Tyrosine phosphorylation in human TMD8 lymphoma cells after 15 min of CSK inhibition

TMD8 is an activated B-cell-like diffuse large B-cell lymphoma line with chronic B-cell receptor signalling. Cells were treated for 15 min with a 500 nM CSK inhibitor or with DMSO. CSK keeps Src-family kinases such as LYN inactive by phosphorylating their C-terminal tyrosine. Tyrosine-phosphorylated peptides were enriched with an anti-phosphotyrosine antibody.

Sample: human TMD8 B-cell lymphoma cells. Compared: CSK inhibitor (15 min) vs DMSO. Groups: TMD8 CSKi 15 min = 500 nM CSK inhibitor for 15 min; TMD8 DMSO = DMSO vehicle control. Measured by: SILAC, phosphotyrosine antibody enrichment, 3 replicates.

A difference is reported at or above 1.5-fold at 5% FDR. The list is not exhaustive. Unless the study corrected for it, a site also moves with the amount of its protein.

Of 456 tyrosine phosphorylation sites compared, 114 were higher and 74 lower in “TMD8 CSKi 15 min” than in “TMD8 DMSO”.

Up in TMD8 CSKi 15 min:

| symbol | site | accession | protein name | fold | replicates agreeing |
| --- | --- | --- | --- | --- | --- |
| CSK | Y184 | P41240 | Tyrosine-protein kinase CSK | 30-fold | 3/3 |
| ITSN2 | Y553 | Q9NZM3 | Intersectin-2 | 23-fold | 3/3 |
| DOK1 | Y449 | Q99704 | Docking protein 1 | 14-fold | 2/2 |
| LYN | Y32 | P07948 | Tyrosine-protein kinase Lyn | 13-fold | 2/2 |
| DOK1 | Y337 | Q99704 | Docking protein 1 | 8.1-fold | 3/3 |
| DNM2 | Y597 | P50570 | Dynamin-2 | 7.6-fold | 2/2 |
| CSK | Y18 | P41240 | Tyrosine-protein kinase CSK | 7.4-fold | 3/3 |
| MAP4K5 | Y31 | Q9Y4K4 | Mitogen-activated protein kinase kinase kinase kinase 5 | 7.4-fold | 2/2 |
| PTPN6 | Y64 | P29350 | Tyrosine-protein phosphatase non-receptor type 6 | 6.8-fold | 3/3 |
| GAB1 | Y659 | Q13480 | GRB2-associated-binding protein 1 | 6.8-fold | 3/3 |
| DOK1 | Y296 | Q99704 | Docking protein 1 | 6.6-fold | 3/3 |
| PEAK1 | Y635 | Q9H792 | Inactive tyrosine-protein kinase PEAK1 | 6.4-fold | 3/3 |
| PTPN18 | Y389 | Q99952 | Tyrosine-protein phosphatase non-receptor type 18 | 6.3-fold | 3/3 |
| LAPTM5 | Y239 | Q13571 | Lysosomal-associated transmembrane protein 5 | 6.2-fold | 3/3 |
| DOK3 | Y381 | Q7L591 | Docking protein 3 | 6.1-fold | 3/3 |
| HVCN1 | Y35 | Q96D96 | Voltage-gated hydrogen channel 1 | 6-fold | 3/3 |
| DOK1 | Y398 | Q99704 | Docking protein 1 | 5.9-fold | 3/3 |
| CD22 | Y842 | P20273 | B-cell receptor CD22 | 5.8-fold | 3/3 |
| PSTPIP2 | Y267 | Q9H939 | Proline-serine-threonine phosphatase-interacting protein 2 | 5.6-fold | 3/3 |
| LYN | Y460 | P07948 | Tyrosine-protein kinase Lyn | 5.2-fold | 3/3 |
| PEAK1 | Y665 | Q9H792 | Inactive tyrosine-protein kinase PEAK1 | 4.9-fold | 2/2 |
| SH2D3C | Y316 | Q8N5H7 | SH2 domain-containing protein 3C | 4.6-fold | 3/3 |
| DOK1 | Y315 | Q99704 | Docking protein 1 | 4.6-fold | 3/3 |
| LILRB1 | Y562 | Q8NHL6 | Leukocyte immunoglobulin-like receptor subfamily B member 1 | 4.5-fold | 3/3 |
| FCRL5 | Y954 | Q96RD9 | Fc receptor-like protein 5 | 4.4-fold | 3/3 |
| CD22 | Y796 | P20273 | B-cell receptor CD22 | 4.3-fold | 3/3 |
| ARAP2 | Y473 | Q8WZ64 | Arf-GAP with Rho-GAP domain, ANK repeat and PH domain-containing protein 2 | 4.3-fold | 3/3 |
| SIT1 | Y148 | Q9Y3P8 | Signaling threshold-regulating transmembrane adapter 1 | 4.2-fold | 3/3 |
| ITSN2 | Y968 | Q9NZM3 | Intersectin-2 | 4.2-fold | 3/3 |
| DOK1 | Y377 | Q99704 | Docking protein 1 | 4.2-fold | 3/3 |
| DOK1 | Y409 | Q99704 | Docking protein 1 | 4.2-fold | 3/3 |
| FCMR | Y315 | O60667 | Immunoglobulin mu Fc receptor | 3.9-fold | 2/2 |
| DOK3 | Y208 | Q7L591 | Docking protein 3 | 3.9-fold | 2/2 |
| FAF2 | Y79 | Q96CS3 | FAS-associated factor 2 | 3.9-fold | 3/3 |
| JAML | Y339 | Q86YT9 | Junctional adhesion molecule-like | 3.9-fold | 3/3 |
| SWAP70 | Y517 | Q9UH65 | Switch-associated protein 70 | 3.8-fold | 2/2 |
| CEP89 | Y157 | Q96ST8 | Centrosomal protein of 89 kDa | 3.8-fold | 2/2 |
| SYK | Y630 | P43405 | Tyrosine-protein kinase SYK | 3.5-fold | 3/3 |
| SIT1 | Y127 | Q9Y3P8 | Signaling threshold-regulating transmembrane adapter 1 | 3.5-fold | 2/2 |
| LMO7 | Y185 | Q8WWI1 | LIM domain only protein 7 | 3.4-fold | 3/3 |
| CDC37 | Y278 | Q16543 | Hsp90 co-chaperone Cdc37 | 3.3-fold | 2/2 |
| ARAP2 | Y77 | Q8WZ64 | Arf-GAP with Rho-GAP domain, ANK repeat and PH domain-containing protein 2 | 3.3-fold | 3/3 |
| MAP4K1 | Y28 | Q92918 | Mitogen-activated protein kinase kinase kinase kinase 1 | 3.3-fold | 3/3 |
| VPS28 | Y21 | Q9UK41 | Vacuolar protein sorting-associated protein 28 homolog | 3.3-fold | 3/3 |
| SORL1 | Y2177 | Q92673 | Sortilin-related receptor | 3.2-fold | 3/3 |
| LAX1 | Y373 | Q8IWV1 | Lymphocyte transmembrane adapter 1 | 3.2-fold | 2/2 |
| PRKCD | Y334 | Q05655 | Protein kinase C delta type | 3.2-fold | 2/2 |
| LILRB1 | Y533 | Q8NHL6 | Leukocyte immunoglobulin-like receptor subfamily B member 1 | 3.2-fold | 3/3 |
| DAPP1 | Y139 | Q9UN19 | Dual adapter for phosphotyrosine and 3-phosphotyrosine and 3-phosphoinositide | 3.1-fold | 3/3 |
| LILRB4 | Y360 | Q8NHJ6 | Leukocyte immunoglobulin-like receptor subfamily B member 4 | 3.1-fold | 2/2 |
| CBL/CBLB | Y371 | P22681 | E3 ubiquitin-protein ligase CBL | 3.1-fold | 3/3 |
| IQGAP2 | Y770 | Q13576 | Ras GTPase-activating-like protein IQGAP2 | 3-fold | 3/3 |
| INPPL1 | Y986 | O15357 | Phosphatidylinositol 3,4,5-trisphosphate 5-phosphatase 2 | 3-fold | 3/3 |
| LCP1 | Y28 | P13796 | Plastin-2 | 3-fold | 3/3 |
| SASH3 | Y189 | O75995 | SAM and SH3 domain-containing protein 3 | 2.9-fold | 3/3 |
| PTPN11 | Y542 | Q06124 | Tyrosine-protein phosphatase non-receptor type 11 | 2.8-fold | 2/2 |
| F11R | Y280 | Q9Y624 | Junctional adhesion molecule A | 2.8-fold | 2/2 |
| FCRL5 | Y924 | Q96RD9 | Fc receptor-like protein 5 | 2.7-fold | 3/3 |
| DOK3 | Y398 | Q7L591 | Docking protein 3 | 2.7-fold | 3/3 |
| MAPK7 | Y221 | Q13164 | Mitogen-activated protein kinase 7 | 2.7-fold | 2/2 |
| TEC | Y519 | P42680 | Tyrosine-protein kinase Tec | 2.7-fold | 3/3 |
| ANXA2 | Y238 | P07355 | Annexin A2 | 2.7-fold | 3/3 |
| HCK | Y51 | P08631 | Tyrosine-protein kinase HCK | 2.6-fold | 3/3 |
| PIK3AP1 | Y570 | Q6ZUJ8 | Phosphoinositide 3-kinase adapter protein 1 | 2.6-fold | 3/3 |
| JAML | Y361 | Q86YT9 | Junctional adhesion molecule-like | 2.6-fold | 2/2 |
| CD84 | Y316 | Q9UIB8 | SLAM family member 5 | 2.6-fold | 2/2 |
| ADAM10 | Y741 | O14672 | Disintegrin and metalloproteinase domain-containing protein 10 | 2.6-fold | 2/2 |
| SHC1 | Y427 | P29353 | SHC-transforming protein 1 | 2.6-fold | 3/3 |
| GNAI3 | Y61 | P08754 | Guanine nucleotide-binding protein G(i) subunit alpha-3 | 2.5-fold | 2/2 |
| TWF2 | Y309 | Q6IBS0 | Twinfilin-2 | 2.4-fold | 3/3 |
| SHC1 | Y349 | P29353 | SHC-transforming protein 1 | 2.4-fold | 3/3 |
| CD37 | Y274 | P11049 | Leukocyte antigen CD37 | 2.3-fold | 2/2 |
| PAG1 | Y387 | Q9NWQ8 | Phosphoprotein associated with glycosphingolipid-enriched microdomains 1 | 2.2-fold | 3/3 |
| SYK | Y631 | P43405 | Tyrosine-protein kinase SYK | 2.2-fold | 2/2 |
| SIGLEC10 | Y597 | Q96LC7 | Sialic acid-binding Ig-like lectin 10 | 2.2-fold | 2/2 |
| G3BP1 | Y56 | Q13283 | Ras GTPase-activating protein-binding protein 1 | 2.1-fold | 3/3 |
| LAT2 | Y136 | Q9GZY6 | Linker for activation of T-cells family member 2 | 2.1-fold | 3/3 |
| DOK1 | Y362 | Q99704 | Docking protein 1 | 2.1-fold | 3/3 |
| SNX18 | Y274 | Q96RF0 | Sorting nexin-18 | 2.1-fold | 2/2 |
| ACTB/ACTG1/ACTA1 | Y53 | P60709 | Actin, cytoplasmic 1 | 2.1-fold | 2/2 |
| SIGLEC10 | Y691 | Q96LC7 | Sialic acid-binding Ig-like lectin 10 | 2-fold | 3/3 |
| SDCBP | Y46 | O00560 | Syntenin-1 | 2-fold | 3/3 |
| IQGAP1 | Y855 | P46940 | Ras GTPase-activating-like protein IQGAP1 | 2-fold | 2/2 |
| SLC38A5 | Y19 | Q8WUX1 | Sodium-coupled neutral amino acid transporter 5 | 2-fold | 3/3 |
| SDCBP | Y91 | O00560 | Syntenin-1 | 2-fold | 3/3 |
| HGS | Y289 | O14964 | Hepatocyte growth factor-regulated tyrosine kinase substrate | 2-fold | 2/2 |
| INPP5D | Y915 | Q92835 | Phosphatidylinositol 3,4,5-trisphosphate 5-phosphatase 1 | 2-fold | 3/3 |
| TTYH2 | Y494 | Q9BSA4 | Protein tweety homolog 2 | 2-fold | 3/3 |
| SDCBP | Y50 | O00560 | Syntenin-1 | 1.9-fold | 3/3 |
| SLAMF1 | Y281 | Q13291 | Signaling lymphocytic activation molecule | 1.9-fold | 3/3 |
| CD19 | Y348 | P15391 | B-lymphocyte antigen CD19 | 1.8-fold | 3/3 |
| STAM | Y384 | Q92783 | Signal transducing adapter molecule 1 | 1.8-fold | 3/3 |
| SYK | Y525 | P43405 | Tyrosine-protein kinase SYK | 1.8-fold | 2/2 |
| CD72 | Y7 | P21854 | B-cell differentiation antigen CD72 | 1.8-fold | 3/3 |
| DCP1B | Y133 | Q8IZD4 | mRNA-decapping enzyme 1B | 1.8-fold | 2/2 |
| GATM | Y100 | P50440 | Glycine amidinotransferase, mitochondrial | 1.8-fold | 2/2 |
| LAT2 | Y118 | Q9GZY6 | Linker for activation of T-cells family member 2 | 1.7-fold | 2/2 |
| SLC1A5 | Y524 | Q15758 | Neutral amino acid transporter B(0) | 1.7-fold | 3/3 |
| SYK | Y296 | P43405 | Tyrosine-protein kinase SYK | 1.7-fold | 2/2 |
| SIGLEC10 | Y641 | Q96LC7 | Sialic acid-binding Ig-like lectin 10 | 1.7-fold | 3/3 |
| IQGAP1 | Y1510 | P46940 | Ras GTPase-activating-like protein IQGAP1 | 1.7-fold | 2/2 |
| SLAMF6 | Y309 | Q96DU3 | SLAM family member 6 | 1.7-fold | 3/3 |
| CLTC | Y1211 | Q00610 | Clathrin heavy chain 1 | 1.7-fold | 3/3 |
| COQ5 | Y69 | Q5HYK3 | 2-methoxy-6-polyprenyl-1,4-benzoquinol methylase, mitochondrial | 1.7-fold | 2/2 |
| MRPL40 | Y199 | Q9NQ50 | Large ribosomal subunit protein mL40 | 1.7-fold | 3/3 |
| CD19 | Y508 | P15391 | B-lymphocyte antigen CD19 | 1.6-fold | 2/2 |
| SDCBP | Y56 | O00560 | Syntenin-1 | 1.6-fold | 3/3 |
| PRAG1 | Y413 | Q86YV5 | Inactive tyrosine-protein kinase PRAG1 | 1.6-fold | 3/3 |
| PAG1 | Y227 | Q9NWQ8 | Phosphoprotein associated with glycosphingolipid-enriched microdomains 1 | 1.6-fold | 3/3 |
| CBL | Y674 | P22681 | E3 ubiquitin-protein ligase CBL | 1.6-fold | 3/3 |
| IQGAP2 | Y580 | Q13576 | Ras GTPase-activating-like protein IQGAP2 | 1.6-fold | 2/2 |
| CLTC | Y1206 | Q00610 | Clathrin heavy chain 1 | 1.5-fold | 3/3 |
| TIMMDC1 | Y113 | Q9NPL8 | Complex I assembly factor TIMMDC1, mitochondrial | 1.5-fold | 3/3 |
| STOML2 | Y316 | Q9UJZ1 | Stomatin-like protein 2, mitochondrial | 1.5-fold | 2/2 |

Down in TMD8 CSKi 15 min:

| gene name | site | accession | name | fold | replicates agreeing |
| --- | --- | --- | --- | --- | --- |
| OCIAD1 | Y199 | Q9NX40 | OCIA domain-containing protein 1 | 3.7-fold | 3/3 |
| HCK | Y522 | P08631 | Tyrosine-protein kinase HCK | 3.6-fold | 3/3 |
| PRDX1 | Y194 | Q06830 | Peroxiredoxin-1 | 2.9-fold | 2/2 |
| LYN | Y306 | P07948 | Tyrosine-protein kinase Lyn | 2.7-fold | 3/3 |
| FKBP4 | Y411 | Q02790 | Peptidyl-prolyl cis-trans isomerase FKBP4 | 2.6-fold | 3/3 |
| PPP1CB | Y306 | P62140 | Serine/threonine-protein phosphatase PP1-beta catalytic subunit | 2.5-fold | 3/3 |
| ARHGEF2 | Y241 | Q92974 | Rho guanine nucleotide exchange factor 2 | 2.5-fold | 2/2 |
| LYN | Y508 | P07948 | Tyrosine-protein kinase Lyn | 2.5-fold | 3/3 |
| TUBA1B/TUBA4A/TUBA1A/… | Y161 | P68363 | Tubulin alpha-1B chain | 2.4-fold | 2/2 |
| TRIM28 | Y369 | Q13263 | Transcription intermediary factor 1-beta | 2.3-fold | 2/2 |
| CFL1 | Y68 | P23528 | Cofilin-1 | 2.2-fold | 3/3 |
| TUBA1B/TUBA4A/TUBA1A/… | Y312 | P68363 | Tubulin alpha-1B chain | 2.2-fold | 3/3 |
| FERMT3 | Y504 | Q86UX7 | Fermitin family homolog 3 | 2.2-fold | 3/3 |
| CALR | Y109 | P27797 | Calreticulin | 2.2-fold | 2/2 |
| TUBA1B/TUBA4A/TUBA1A/… | Y399 | P68363 | Tubulin alpha-1B chain | 2.1-fold | 3/3 |
| HCK | Y487 | P08631 | Tyrosine-protein kinase HCK | 2.1-fold | 3/3 |
| MYO1G | Y737 | B0I1T2 | Unconventional myosin-Ig | 2.1-fold | 3/3 |
| MOB1A | Y26 | Q9H8S9 | MOB kinase activator 1A | 2.1-fold | 3/3 |
| DBNL | Y162 | Q9UJU6 | Drebrin-like protein | 2.1-fold | 2/2 |
| TUT7 | Y599 | Q5VYS8 | Terminal uridylyltransferase 7 | 2.1-fold | 2/2 |
| ABI1 | Y198 | Q8IZP0 | Abl interactor 1 | 2.1-fold | 3/3 |
| ZC3H18 | Y251 | Q86VM9 | Zinc finger CCCH domain-containing protein 18 | 2-fold | 3/3 |
| ABCF1 | Y416 | Q8NE71 | ATP-binding cassette sub-family F member 1 | 2-fold | 3/3 |
| EIF4A1 | Y197 | P60842 | Eukaryotic initiation factor 4A-I | 2-fold | 3/3 |
| RFTN1 | Y20 | Q14699 | Raftlin | 2-fold | 2/2 |
| PPP1R18 | Y230 | Q6NYC8 | Phostensin | 1.9-fold | 2/2 |
| TUBB4A/TUBB/TUBB4B/… | Y222 | P04350 | Tubulin beta-4A chain | 1.9-fold | 2/2 |
| MYO1G | Y897 | B0I1T2 | Unconventional myosin-Ig | 1.9-fold | 2/2 |
| SSB | Y188 | P05455 | Lupus La protein | 1.9-fold | 2/2 |
| LDHB | Y240 | P07195 | L-lactate dehydrogenase B chain | 1.9-fold | 3/3 |
| CNN2 | Y184 | Q99439 | Calponin-2 | 1.9-fold | 2/2 |
| RPL15 | Y59 | P61313 | Large ribosomal subunit protein eL15 | 1.9-fold | 2/2 |
| MYO1G | Y72 | B0I1T2 | Unconventional myosin-Ig | 1.9-fold | 2/2 |
| PLCG2 | Y495 | P16885 | 1-phosphatidylinositol 4,5-bisphosphate phosphodiesterase gamma-2 | 1.9-fold | 2/2 |
| SRP14 | Y27 | P37108 | Signal recognition particle 14 kDa protein | 1.8-fold | 3/3 |
| PPP1CA | Y306 | P62136 | Serine/threonine-protein phosphatase PP1-alpha catalytic subunit | 1.8-fold | 3/3 |
| FAM20B | Y138 | O75063 | Glycosaminoglycan xylosylkinase | 1.8-fold | 3/3 |
| HNRNPH1/HNRNPF | Y306 | P31943 | Heterogeneous nuclear ribonucleoprotein H | 1.8-fold | 3/3 |
| AHNAK | Y1469 | Q09666 | Neuroblast differentiation-associated protein AHNAK | 1.8-fold | 2/2 |
| TUBB/TUBB4B | Y159 | P07437 | Tubulin beta chain | 1.8-fold | 2/2 |
| HNRNPM | Y64 | P52272 | Heterogeneous nuclear ribonucleoprotein M | 1.8-fold | 2/2 |
| TAMALIN | Y237 | Q7Z6J2 | Protein TAMALIN | 1.8-fold | 2/2 |
| SYK | Y131 | P43405 | Tyrosine-protein kinase SYK | 1.8-fold | 3/3 |
| CDV3 | Y190 | Q9UKY7 | Protein CDV3 homolog | 1.8-fold | 3/3 |
| HNRNPF | Y210 | P52597 | Heterogeneous nuclear ribonucleoprotein F | 1.8-fold | 3/3 |
| DYNC1H1 | Y3379 | Q14204 | Cytoplasmic dynein 1 heavy chain 1 | 1.7-fold | 3/3 |
| IKZF3 | Y96 | Q9UKT9 | Zinc finger protein Aiolos | 1.7-fold | 3/3 |
| PDCD6IP | Y319 | Q8WUM4 | Programmed cell death 6-interacting protein | 1.7-fold | 3/3 |
| AKAP11 | Y424 | Q9UKA4 | A-kinase anchor protein 11 | 1.7-fold | 3/3 |
| ZNF264/ZNF460 | Y483 | O43296 | Zinc finger protein 264 | 1.7-fold | 3/3 |
| ACTR10 | Y4 | Q9NZ32 | Actin-related protein 10 | 1.7-fold | 3/3 |
| PLCG2 | Y1217 | P16885 | 1-phosphatidylinositol 4,5-bisphosphate phosphodiesterase gamma-2 | 1.7-fold | 3/3 |
| SYK | Y507 | P43405 | Tyrosine-protein kinase SYK | 1.7-fold | 3/3 |
| HSP90AA1 | Y604 | P07900 | Heat shock protein HSP 90-alpha | 1.6-fold | 3/3 |
| STK38L | Y116 | Q9Y2H1 | Serine/threonine-protein kinase 38-like | 1.6-fold | 2/2 |
| PPP5C | Y119 | P53041 | Serine/threonine-protein phosphatase 5 | 1.6-fold | 3/3 |
| IQGAP2 | Y93 | Q13576 | Ras GTPase-activating-like protein IQGAP2 | 1.6-fold | 2/2 |
| EEF2 | Y760 | P13639 | Elongation factor 2 | 1.6-fold | 2/2 |
| ELOC | Y18 | Q15369 | Elongin-C | 1.6-fold | 2/2 |
| TUBB | Y50 | P07437 | Tubulin beta chain | 1.6-fold | 3/3 |
| MAPK14 | Y182 | Q16539 | Mitogen-activated protein kinase 14 | 1.6-fold | 2/2 |
| PABPC1/PABPC4 | Y116 | P11940 | Polyadenylate-binding protein 1 | 1.6-fold | 3/3 |
| PLCG2 | Y680 | P16885 | 1-phosphatidylinositol 4,5-bisphosphate phosphodiesterase gamma-2 | 1.6-fold | 3/3 |
| HCLS1 | Y198 | P14317 | Hematopoietic lineage cell-specific protein | 1.6-fold | 3/3 |
| TRIM28 | Y208 | Q13263 | Transcription intermediary factor 1-beta | 1.6-fold | 3/3 |
| ACBD3 | Y492 | Q9H3P7 | Golgi resident protein GCP60 | 1.6-fold | 2/2 |
| HCK | Y281 | P08631 | Tyrosine-protein kinase HCK | 1.6-fold | 3/3 |
| SMAD4 | Y95 | Q13485 | Mothers against decapentaplegic homolog 4 | 1.6-fold | 3/3 |
| ACSL4 | Y227 | O60488 | Long-chain-fatty-acid--CoA ligase 4 | 1.6-fold | 2/2 |
| GSTP1 | Y50 | P09211 | Glutathione S-transferase P | 1.5-fold | 3/3 |
| DCTN2 | Y313 | Q13561 | Dynactin subunit 2 | 1.5-fold | 3/3 |
| NSFL1C | Y167 | Q9UNZ2 | NSFL1 cofactor p47 | 1.5-fold | 3/3 |
| ESYT1 | Y822 | Q9BSJ8 | Extended synaptotagmin-1 | 1.5-fold | 3/3 |
| HNRNPM | Y681 | P52272 | Heterogeneous nuclear ribonucleoprotein M | 1.5-fold | 3/3 |

CSK Y184 and LYN Y32 are among the largest increases, and HCK Y522 and LYN Y508 decrease. Sites on inhibitory receptors that recruit phosphatases rise, among them CD22, LILRB1, FCRL5, SIGLEC10 and CD72, along with PTPN6 (SHP-1) Y64. This points to engagement of negative-feedback signalling.